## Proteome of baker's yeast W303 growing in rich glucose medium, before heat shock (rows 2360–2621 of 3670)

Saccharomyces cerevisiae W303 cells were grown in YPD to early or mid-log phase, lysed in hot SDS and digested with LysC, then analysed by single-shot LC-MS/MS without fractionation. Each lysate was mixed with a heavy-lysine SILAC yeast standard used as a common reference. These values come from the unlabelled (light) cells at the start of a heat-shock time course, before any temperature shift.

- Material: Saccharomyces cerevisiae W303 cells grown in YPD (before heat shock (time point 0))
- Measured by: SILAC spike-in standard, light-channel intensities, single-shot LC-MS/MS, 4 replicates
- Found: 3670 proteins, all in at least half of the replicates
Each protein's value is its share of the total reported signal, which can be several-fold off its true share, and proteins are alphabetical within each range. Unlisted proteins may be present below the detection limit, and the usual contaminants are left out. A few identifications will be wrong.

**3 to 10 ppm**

| gene | protein name |
| --- | --- |
| ADP1 | Probable ATP-dependent permease |
| ADR1 | Regulatory protein ADR1 |
| AFG1 | Protein AFG1 |
| AGX1 | Alanine--glyoxylate aminotransferase 1 |
| AIM18 | Altered inheritance of mitochondria protein 18, mitochondrial |
| AIM22 | Putative lipoate-protein ligase A |
| AIM24 | Altered inheritance of mitochondria protein 24, mitochondrial |
| AIM39 | Altered inheritance of mitochondria protein 39, mitochondrial |
| AKR1 | Palmitoyltransferase AKR1 |
| ALG1 | Chitobiosyldiphosphodolichol beta-mannosyltransferase |
| ALR1 | Magnesium transporter ALR1 |
| AOS1 | DNA damage tolerance protein RHC31 |
| ARH1 | Probable NADPH:adrenodoxin oxidoreductase, mitochondrial |
| ARL3 | ADP-ribosylation factor-like protein 3 |
| ARP8 | Actin-like protein ARP8 |
| AYR1 | NADPH-dependent 1-acyldihydroxyacetone phosphate reductase |
| BAP2 | Leu/Val/Ile amino-acid permease |
| BCD1 | Box C/D snoRNA protein 1 |
| BDP1 | Transcription factor TFIIIB component B'' |
| BEM3 | GTPase-activating protein BEM3 |
| BIO2 | Biotin synthase, mitochondrial |
| CAB4 | Phosphopantetheine adenylyltransferase |
| CAF4 | CCR4-associated factor 4 |
| CBP2 | Cytochrome B pre-mRNA-processing protein 2 |
| CDC16 | Anaphase-promoting complex subunit CDC16 |
| CDC34 | Ubiquitin-conjugating enzyme E2-34 kDa |
| CDC4 | Cell division control protein 4 |
| CDC50 | Phospholipid-transporting ATPase accessory subunit CDC50 |
| CDC9 | DNA ligase 1 |
| CEF1 | Pre-mRNA-splicing factor CEF1 |
| CLA4 | Serine/threonine-protein kinase CLA4 |
| CNA1 | Serine/threonine-protein phosphatase 2B catalytic subunit A1 |
| COG1 | Conserved oligomeric Golgi complex subunit 1 |
| COQ11 | MIOREX complex component 2 |
| COQ2 | 4-hydroxybenzoate polyprenyltransferase, mitochondrial |
| COQ4 | Ubiquinone biosynthesis protein COQ4, mitochondrial |
| COQ5 | 2-methoxy-6-polyprenyl-1,4-benzoquinol methylase, mitochondrial |
| COQ6 | Ubiquinone biosynthesis monooxygenase COQ6, mitochondrial |
| COT1 | Vacuolar zinc transporter COT1 |
| CSF1 | Protein CSF1 |
| CSM1 | Monopolin complex subunit CSM1 |
| CTK1 | CTD kinase subunit alpha |
| CTO1 | Cold tolerance protein 1 |
| CTR86 | Ataxin-10 homolog |
| CUZ1 | CDC48-associated ubiquitin-like/zinc finger protein 1 |
| CWC22 | Pre-mRNA-splicing factor CWC22 |
| CYC7 | Cytochrome c isoform 2 |
| CYK3 | Cytokinesis protein 3 |
| CYR1 | Adenylate cyclase |
| CYT1 | Cytochrome c1, heme protein, mitochondrial |
| DEP1 | Transcriptional regulatory protein DEP1 |
| DGK1 | CTP-dependent diacylglycerol kinase 1 |
| DOS2 | Protein DOS2 |
| DOT6 | Transcriptional regulatory protein DOT6 |
| DPH6 | Diphthine--ammonia ligase |
| DPP1 | Diacylglycerol pyrophosphate phosphatase 1 |
| DSF2 | Protein DSF2 |
| ECM21 | Protein ECM21 |
| EHD3 | Small ribosomal subunit protein mS47 |
| ELP4 | Elongator complex protein 4 |
| EMC10 | Endoplasmic reticulum membrane protein complex subunit 10 |
| ENV10 | SRP-independent targeting protein 2 |
| EPT1 | Choline/ethanolaminephosphotransferase 1 |
| ERP6 | Protein ERP6 |
| ERV2 | FAD-linked sulfhydryl oxidase ERV2 |
| ERV46 | ER-derived vesicles protein ERV46 |
| ESC1 | Silent chromatin protein ESC1 |
| ESC2 | Protein ESC2 |
| EUG1 | Protein disulfide-isomerase EUG1 |
| FAP7 | Adenylate kinase isoenzyme 6 homolog FAP7 |
| FAR3 | Factor arrest protein 3 |
| FCP1 | RNA polymerase II subunit A C-terminal domain phosphatase |
| FCY1 | Cytosine deaminase |
| FDC1 | Ferulic acid decarboxylase 1 |
| FET3 | Iron transport multicopper oxidase FET3 |
| FEX1/FEX2 | Fluoride export protein 1 |
| FMP32 | Protein FMP32, mitochondrial |
| FYV8 | Protein FYV8 |
| GPM2 | Phosphoglycerate mutase 2 |
| GRR1 | SCF E3 ubiquitin ligase complex F-box protein GRR1 |
| GRX3 | Monothiol glutaredoxin-3 |
| GRX8 | Glutaredoxin-8 |
| GTR1 | GTP-binding protein GTR1 |
| GTR2 | GTP-binding protein GTR2 |
| GTS1 | Protein GTS1 |
| GUP1 | Membrane-bound O-acyltransferase GUP1 |
| GYP7 | GTPase-activating protein GYP7 |
| HAL5 | Serine/threonine-protein kinase HAL5 |
| HDA1 | Histone deacetylase HDA1 |
| HDA2 | HDA1 complex subunit 2 |
| HIP1 | Histidine permease |
| HIR3 | Histone transcription regulator 3 |
| HIS2 | Histidinol-phosphatase |
| HRD3 | ERAD-associated E3 ubiquitin-protein ligase component HRD3 |
| HSF1 | Heat shock transcription factor |
| HSM3 | DNA mismatch repair protein HSM3 |
| IBD2 | Protein IBD2 |
| IMG2 | Large ribosomal subunit protein mL49 |
| IOC2 | ISWI one complex protein 2 |
| ITR1 | Myo-inositol transporter 1 |
| KAP122 | Importin beta-like protein KAP122 |
| KIN28 | Serine/threonine-protein kinase KIN28 |
| KIN4 | Serine/threonine-protein kinase KIN4 |
| KKQ8 | Probable serine/threonine-protein kinase KKQ8 |
| KRE5 | Killer toxin-resistance protein 5 |
| LEM3 | Phospholipid-transporting ATPase accessory subunit LEM3 |
| LNP1 | Endoplasmic reticulum junction formation protein lunapark |
| LPL1 | Lipid droplet phospholipase 1 |
| LSM3 | LSM complex subunit LSM3 |
| MAK3 | N-alpha-acetyltransferase 30 |
| MCT1 | Malonyl CoA-acyl carrier protein transacylase, mitochondrial |
| MED4 | Mediator of RNA polymerase II transcription subunit 4 |
| MET13 | Methylenetetrahydrofolate reductase 2 |
| MET31 | Transcriptional regulator MET31 |
| MIC12 | MICOS complex subunit MIC12 |
| MKK1 | MAP kinase kinase MKK1/SSP32 |
| MPC1 | Mitochondrial pyruvate carrier 1 |
| MPE1 | Protein MPE1 |
| MPP6 | M-phase phosphoprotein 6 homolog |
| MRH4 | ATP-dependent RNA helicase MRH4, mitochondrial |
| MRK1 | Serine/threonine-protein kinase MRK1 |
| MRM1 | rRNA methyltransferase 1, mitochondrial |
| MRP21 | Small ribosomal subunit protein bS21m |
| MRP4 | Small ribosomal subunit protein uS2m |
| MRPL9 | Large ribosomal subunit protein uL3m |
| MRPS16 | Small ribosomal subunit protein bS16m |
| MRPS17 | Small ribosomal subunit protein uS17m |
| MSH6 | DNA mismatch repair protein MSH6 |
| MSK1 | Lysine--tRNA ligase, mitochondrial |
| MSL1 | U2 small nuclear ribonucleoprotein B'' |
| MSO1 | Protein MSO1 |
| MSP1 | Outer mitochondrial transmembrane helix translocase |
| MTF2 | Mitochondrial translation factor 2 |
| MTW1 | Kinetochore-associated protein MTW1 |
| MUM2 | Protein MUM2 |
| MYO1 | Myosin-1 |
| NAT2 | Putative N-terminal acetyltransferase 2 |
| NCR1 | NPC intracellular sterol transporter 1-related protein 1 |
| NNF1 | Kinetochore-associated protein NNF1 |
| NNF2 | Protein NNF2 |
| NST1 | Stress response protein NST1 |
| NYV1 | Vacuolar v-SNARE NYV1 |
| ORM1 | Protein ORM1 |
| OST6 | Dolichyl-diphosphooligosaccharide--protein glycosyltransferase subunit OST6 |
| PAI3 | Protease A inhibitor 3 |
| PAN2 | PAN2-PAN3 deadenylation complex catalytic subunit PAN2 |
| PEA2 | Protein PEA2 |
| PEP5 | E3 ubiquitin-protein ligase PEP5 |
| PET127 | Putative mitochondrial translation system component PET127 |
| PEX25 | Peroxisomal membrane protein PEX25 |
| PHO4 | Phosphate system positive regulatory protein PHO4 |
| PHR1 | Deoxyribodipyrimidine photo-lyase, mitochondrial |
| PKH2 | Serine/threonine-protein kinase PKH2 |
| PMT7 | Probable dolichyl-phosphate-mannose--protein mannosyltransferase 7 |
| PNG1 | Peptide-N(4)-(N-acetyl-beta-glucosaminyl)asparagine amidase |
| POA1 | ADP-ribose 1''-phosphate phosphatase |
| POP2 | Poly(A) ribonuclease POP2 |
| PRI2 | DNA primase large subunit |
| PRP21 | Pre-mRNA-splicing factor PRP21 |
| PSK1 | Serine/threonine-protein kinase PSK1 |
| PTM1 | Membrane protein PTM1 |
| PXL1 | Paxillin-like protein 1 |
| RAD1 | DNA repair protein RAD1 |
| RAD50 | DNA repair protein RAD50 |
| RBK1 | Ribokinase |
| RCY1 | Recyclin-1 |
| REX2 | Oligoribonuclease, mitochondrial |
| RHO1 | GTP-binding protein RHO1 |
| RIB1 | GTP cyclohydrolase-2 |
| RIB3 | 3,4-dihydroxy-2-butanone 4-phosphate synthase |
| RIO1 | Serine/threonine-protein kinase RIO1 |
| RIT1 | tRNA A64-2'-O-ribosylphosphate transferase |
| RML2 | Large ribosomal subunit protein uL2m |
| RNT1 | Ribonuclease 3 |
| ROT2 | Glucosidase 2 subunit alpha |
| RPC31 | DNA-directed RNA polymerase III subunit RPC7 |
| RPI1 | Negative RAS protein regulator protein |
| RPL15B | Large ribosomal subunit protein eL15B |
| RPL22B | Large ribosomal subunit protein eL22B |
| RPL34B | Large ribosomal subunit protein eL34B |
| RRT14 | Regulator of rDNA transcription protein 14 |
| RSA1 | Ribosome assembly 1 protein |
| RSC30 | Chromatin structure-remodeling complex protein RSC30 |
| RSM10 | Small ribosomal subunit protein uS10m |
| RSM24 | Small ribosomal subunit protein mS35 |
| RTC1 | Restriction of telomere capping protein 1 |
| RTC5 | Restriction of telomere capping protein 5 |
| SAP1 | Protein SAP1 |
| SAP155 | SIT4-associating protein SAP155 |
| SCY1 | Protein kinase-like protein SCY1 |
| SDH8 | Succinate dehydrogenase assembly factor 4, mitochondrial |
| SEA4 | SEH-associated protein 4 |
| SEC1 | Protein transport protein SEC1 |
| SET5 | Histone-lysine N-methyltransferase SET5 |
| SFC1 | Succinate/fumarate mitochondrial transporter |
| SGD1 | Suppressor of glycerol defect protein 1 |
| SHE2 | SWI5-dependent HO expression protein 2 |
| SHG1 | COMPASS component SHG1 |
| SIP5 | Protein SIP5 |
| SIR2 | NAD-dependent histone deacetylase SIR2 |
| SKN7 | Transcription factor SKN7 |
| SLM5 | Asparagine--tRNA ligase, mitochondrial |
| SLS1 | Sigma-like sequence protein 1, mitochondrial |
| SNU23 | 23 kDa U4/U6.U5 small nuclear ribonucleoprotein component |
| SNX41 | Sorting nexin-41 |
| SNZ3/SNZ2 | Probable pyridoxal 5'-phosphate synthase subunit SNZ3 |
| SPE4 | Spermine synthase SPE4 |
| SPO14 | Phospholipase D1 |
| SQS1 | Protein SQS1 |
| SSM4 | ERAD-associated E3 ubiquitin-protein ligase DOA10 |
| STE2 | Pheromone alpha factor receptor |
| STF2 | ATPase-stabilizing factor 15 kDa protein |
| SYF2 | Pre-mRNA-splicing factor SYF2 |
| TEX1 | Protein TEX1 |
| TFC3 | Transcription factor tau 138 kDa subunit |
| TFG2 | Transcription initiation factor IIF subunit beta |
| THI7/THI72/NRT1 | Thiamine transporter |
| TIM22 | Mitochondrial import inner membrane translocase subunit TIM22 |
| TOH1 | Probable circularly permuted 1,3-beta-glucanase YJL171C |
| TOR1 | Serine/threonine-protein kinase TOR1 |
| TRI1 | Protein TRI1 |
| TSC10 | 3-ketodihydrosphingosine reductase TSC10 |
| TUB2 | Tubulin beta chain |
| TVP18 | Golgi apparatus membrane protein TVP18 |
| TY1B-ER1/TY1B-ML2 | Transposon Ty1-ER1 Gag-Pol polyprotein |
| UBC8 | Ubiquitin-conjugating enzyme E2-24 kDa |
| UBP13 | Ubiquitin carboxyl-terminal hydrolase 13 |
| UBX2 | UBX domain-containing protein 2 |
| UIP4 | ULP1-interacting protein 4 |
| UNG1 | Uracil-DNA glycosylase |
| UPF3 | Nonsense-mediated mRNA decay protein 3 |
| UTH1 | Probable secreted beta-glucosidase UTH1 |
| VAC14 | Vacuole morphology and inheritance protein 14 |
| VID28 | GID complex subunit 5 |
| VPH2 | Vacuolar ATPase assembly integral membrane protein VPH2 |
| VPS16 | Vacuolar protein sorting-associated protein 16 |
| VPS30 | Vacuolar protein sorting-associated protein 30 |
| WHI4 | Protein WHI4 |
| XKS1 | Xylulose kinase |
| YBL086C | Uncharacterized protein YBL086C |
| YBR242W | 5'-deoxynucleotidase YBR242W |
| YDL086W | Putative carboxymethylenebutenolidase |
| YDR514C | Uncharacterized protein YDR514C |
| YFH7 | ATP-dependent kinase YFH7 |
| YGL108C | Uncharacterized protein YGL108C |
| YGR017W | Uncharacterized protein YGR017W |
| YGR117C | Uncharacterized protein YGR117C |
| YHR112C | Uncharacterized trans-sulfuration enzyme YHR112C |
| YHR138C | Uncharacterized protein YHR138C |
| YIM1 | Protein YIM1 |
| YJL068C | S-formylglutathione hydrolase |
| YKR070W | Mitochondrial hydrolase YKR070W |
| YLR108C | BTB/POZ domain-containing protein YLR108C |
| YLR118C | Acyl-protein thioesterase 1 |
| YLR407W | Uncharacterized protein YLR407W |
| YMR124W | Uncharacterized protein YMR124W |
| YNR066C/YCR100C | Uncharacterized membrane glycoprotein YNR066C |
| YOR131C | Uncharacterized hydrolase YOR131C |
| YPR114W | Uncharacterized TLC domain-containing protein YPR114W |
| YPR172W | Pyridoxamine 5'-phosphate oxidase homolog |
| YPT10 | GTP-binding protein YPT10 |
| YRA2 | RNA annealing protein YRA2 |